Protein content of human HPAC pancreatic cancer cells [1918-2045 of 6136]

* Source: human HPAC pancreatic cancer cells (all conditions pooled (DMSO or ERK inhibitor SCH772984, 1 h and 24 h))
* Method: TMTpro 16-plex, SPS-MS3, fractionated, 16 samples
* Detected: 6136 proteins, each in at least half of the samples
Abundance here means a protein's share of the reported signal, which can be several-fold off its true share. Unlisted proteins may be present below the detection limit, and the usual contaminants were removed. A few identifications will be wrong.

| Rank | Gene name | Protein | Share (ppm) |
| --- | --- | --- | --- |
| 1918 | SUMO1 | Small ubiquitin-related modifier 1 | 74 |
| 1919 | FAM98B | Protein FAM98B | 74 |
| 1920 | RFC4 | Replication factor C subunit 4 | 74 |
| 1921 | HMBS | Porphobilinogen deaminase | 74 |
| 1922 | DNAAF5 | Dynein axonemal assembly factor 5 | 74 |
| 1923 | APOBEC3B | DNA dC->dU-editing enzyme APOBEC-3B | 74 |
| 1924 | ELOC | Elongin-C | 74 |
| 1925 | FBXL18 | F-box/LRR-repeat protein 18 | 74 |
| 1926 | ANK3 | Ankyrin-3 | 74 |
| 1927 | GIGYF2 | GRB10-interacting GYF protein 2 | 74 |
| 1928 | CPD | Carboxypeptidase D | 73 |
| 1929 | RICTOR | Rapamycin-insensitive companion of mTOR | 73 |
| 1930 | SCCPDH | Saccharopine dehydrogenase-like oxidoreductase | 73 |
| 1931 | RRP1 | Ribosomal RNA processing protein 1 homolog A | 73 |
| 1932 | PQBP1 | Polyglutamine-binding protein 1 | 73 |
| 1933 | PCDH1 | Protocadherin-1 | 73 |
| 1934 | PPID | Peptidyl-prolyl cis-trans isomerase D | 73 |
| 1935 | SOAT1 | Sterol O-acyltransferase 1 | 73 |
| 1936 | MAPK13 | Mitogen-activated protein kinase 13 | 73 |
| 1937 | PFN2 | Profilin-2 | 73 |
| 1938 | AIFM2 | Ferroptosis suppressor protein 1 | 73 |
| 1939 | LGMN | Legumain | 73 |
| 1940 | LYPLA2 | Acyl-protein thioesterase 2 | 73 |
| 1941 | ZC3H14 | Zinc finger CCCH domain-containing protein 14 | 73 |
| 1942 | TRIM29 | Tripartite motif-containing protein 29 | 73 |
| 1943 | PPWD1 | Peptidylprolyl isomerase domain and WD repeat-containing protein 1 | 72 |
| 1944 | OSTF1 | Osteoclast-stimulating factor 1 | 72 |
| 1945 | RBM5 | RNA-binding protein 5 | 72 |
| 1946 | BTAF1 | TATA-binding protein-associated factor 172 | 72 |
| 1947 | THOC6 | THO complex subunit 6 | 72 |
| 1948 | TEX10 | Testis-expressed protein 10 | 72 |
| 1949 | GNB2 | Guanine nucleotide-binding protein G(I)/G(S)/G(T) subunit beta-2 | 72 |
| 1950 | KIFC1 | Kinesin-like protein KIFC1 | 72 |
| 1951 | TIAL1 | Nucleolysin TIAR | 72 |
| 1952 | TRAM1 | Translocating chain-associated membrane protein 1 | 72 |
| 1953 | MTCH1 | Mitochondrial carrier homolog 1 | 72 |
| 1954 | PMM2 | Phosphomannomutase 2 | 72 |
| 1955 | RAB5A | Ras-related protein Rab-5A | 72 |
| 1956 | CLUH | Clustered mitochondria protein homolog | 72 |
| 1957 | WDR18 | WD repeat-containing protein 18 | 72 |
| 1958 | CDC73 | Parafibromin | 72 |
| 1959 | TBL1XR1 | F-box-like/WD repeat-containing protein TBL1XR1 | 72 |
| 1960 | H2AZ2/H2AZ1 | Histone H2A.V | 72 |
| 1961 | BICD2 | Protein bicaudal D homolog 2 | 72 |
| 1962 | EP300 | Histone acetyltransferase p300 | 72 |
| 1963 | RPL34 | Large ribosomal subunit protein eL34 | 72 |
| 1964 | MAOB | Amine oxidase [flavin-containing] B | 71 |
| 1965 | DNAJC2 | DnaJ homolog subfamily C member 2 | 71 |
| 1966 | POLR2C | DNA-directed RNA polymerase II subunit RPB3 | 71 |
| 1967 | QDPR | Dihydropteridine reductase | 71 |
| 1968 | PFKM | ATP-dependent 6-phosphofructokinase, muscle type | 71 |
| 1969 | ITGB6 | Integrin beta-6 | 71 |
| 1970 | CHAMP1 | Chromosome alignment-maintaining phosphoprotein 1 | 71 |
| 1971 | RPL27A | Large ribosomal subunit protein uL15 | 71 |
| 1972 | ATE1 | Arginyl-tRNA--protein transferase 1 | 71 |
| 1973 | DCTN4 | Dynactin subunit 4 | 71 |
| 1974 | ME1 | NADP-dependent malic enzyme | 71 |
| 1975 | TRAPPC9 | Trafficking protein particle complex subunit 9 | 71 |
| 1976 | THYN1 | Thymocyte nuclear protein 1 | 71 |
| 1977 | SH3GL1 | Endophilin-A2 | 71 |
| 1978 | ADA | Adenosine deaminase | 71 |
| 1979 | NAA25 | N-alpha-acetyltransferase 25, NatB auxiliary subunit | 71 |
| 1980 | GALNT1 | Polypeptide N-acetylgalactosaminyltransferase 1 | 71 |
| 1981 | RPL35A | Large ribosomal subunit protein eL33 | 71 |
| 1982 | NFXL1 | NF-X1-type zinc finger protein NFXL1 | 71 |
| 1983 | HDAC2 | Histone deacetylase 2 | 71 |
| 1984 | NDUFAF2 | NADH dehydrogenase [ubiquinone] 1 alpha subcomplex assembly factor 2 | 71 |
| 1985 | JPT2 | Jupiter microtubule associated homolog 2 | 71 |
| 1986 | CDK2 | Cyclin-dependent kinase 2 | 71 |
| 1987 | SEC24B | Protein transport protein Sec24B | 70 |
| 1988 | NIPSNAP1 | Protein NipSnap homolog 1 | 70 |
| 1989 | NCAPH | Condensin complex subunit 2 | 70 |
| 1990 | MKI67 | Proliferation marker protein Ki-67 | 70 |
| 1991 | BOD1L1 | Biorientation of chromosomes in cell division protein 1-like 1 | 70 |
| 1992 | PRKRA | Interferon-inducible double-stranded RNA-dependent protein kinase activator A | 70 |
| 1993 | GMPPA | Mannose-1-phosphate guanylyltransferase regulatory subunit alpha | 70 |
| 1994 | PPP3CA | Protein phosphatase 3 catalytic subunit alpha | 70 |
| 1995 | PPP4R2 | Serine/threonine-protein phosphatase 4 regulatory subunit 2 | 70 |
| 1996 | YME1L1 | ATP-dependent zinc metalloprotease YME1L1 | 70 |
| 1997 | CUX1 | Homeobox protein cut-like 1 | 70 |
| 1998 | ZC3H4 | Zinc finger CCCH domain-containing protein 4 | 70 |
| 1999 | MBOAT7 | Membrane-bound acylglycerophosphatidylinositol O-acyltransferase MBOAT7 | 70 |
| 2000 | PSMB7 | Proteasome subunit beta type-7 | 70 |
| 2001 | SGTA | Small glutamine-rich tetratricopeptide repeat-containing protein alpha | 70 |
| 2002 | ATP6V1B2 | V-type proton ATPase subunit B, brain isoform | 70 |
| 2003 | MSH3 | DNA mismatch repair protein Msh3 | 70 |
| 2004 | TBRG4 | FAST kinase domain-containing protein 4 | 69 |
| 2005 | TRIOBP | TRIO and F-actin-binding protein | 69 |
| 2006 | COLGALT1 | Procollagen galactosyltransferase 1 | 69 |
| 2007 | NDUFB10 | NADH dehydrogenase [ubiquinone] 1 beta subcomplex subunit 10 | 69 |
| 2008 | PDCD6 | Programmed cell death protein 6 | 69 |
| 2009 | NRP2 | Neuropilin-2 | 69 |
| 2010 | TUBA4A | Tubulin alpha-4A chain | 69 |
| 2011 | DDX56 | Probable ATP-dependent RNA helicase DDX56 | 69 |
| 2012 | PRCC | Proline-rich protein PRCC | 69 |
| 2013 | DTX3L | E3 ubiquitin-protein ligase DTX3L | 69 |
| 2014 | CLPX | ATP-dependent clpX-like chaperone, mitochondrial | 69 |
| 2015 | ABCD3 | ATP-binding cassette sub-family D member 3 | 69 |
| 2016 | ARHGEF28 | Rho guanine nucleotide exchange factor 28 | 69 |
| 2017 | NENF | Neudesin | 69 |
| 2018 | PCDH7 | Protocadherin-7 | 69 |
| 2019 | MGST3 | Glutathione S-transferase 3, mitochondrial | 69 |
| 2020 | RB1 | Retinoblastoma-associated protein | 69 |
| 2021 | PIH1D1 | PIH1 domain-containing protein 1 | 69 |
| 2022 | HSPG2 | Basement membrane-specific heparan sulfate proteoglycan core protein | 68 |
| 2023 | ERH | Enhancer of rudimentary homolog | 68 |
| 2024 | SLIRP | SRA stem-loop-interacting RNA-binding protein, mitochondrial | 68 |
| 2025 | DUSP3 | Dual specificity protein phosphatase 3 | 68 |
| 2026 | WASHC5 | WASH complex subunit 5 | 68 |
| 2027 | S100A2 | Protein S100-A2 | 68 |
| 2028 | SUN2 | SUN domain-containing protein 2 | 68 |
| 2029 | NAGA | Alpha-N-acetylgalactosaminidase | 68 |
| 2030 | DHRS7B | Dehydrogenase/reductase SDR family member 7B | 68 |
| 2031 | IRS2 | Insulin receptor substrate 2 | 68 |
| 2032 | ANGPTL2 | Angiopoietin-related protein 2 | 68 |
| 2033 | LIMS1 | LIM and senescent cell antigen-like-containing domain protein 1 | 68 |
| 2034 | PPP1R8 | Nuclear inhibitor of protein phosphatase 1 | 68 |
| 2035 | TCAF1 | TRPM8 channel-associated factor 1 | 68 |
| 2036 | VAC14 | Protein VAC14 homolog | 68 |
| 2037 | CLDN3 | Claudin-3 | 68 |
| 2038 | NDUFA4 | Cytochrome c oxidase subunit NDUFA4 | 68 |
| 2039 | MOB1B | MOB kinase activator 1B | 68 |
| 2040 | EDF1 | Endothelial differentiation-related factor 1 | 68 |
| 2041 | ARF5 | ADP-ribosylation factor 5 | 68 |
| 2042 | M6PR | Cation-dependent mannose-6-phosphate receptor | 68 |
| 2043 | LAMTOR2 | Ragulator complex protein LAMTOR2 | 68 |
| 2044 | ILK | Scaffold protein ILK | 67 |
| 2045 | Q6ZSR9 | Uncharacterized protein FLJ45252 | 67 |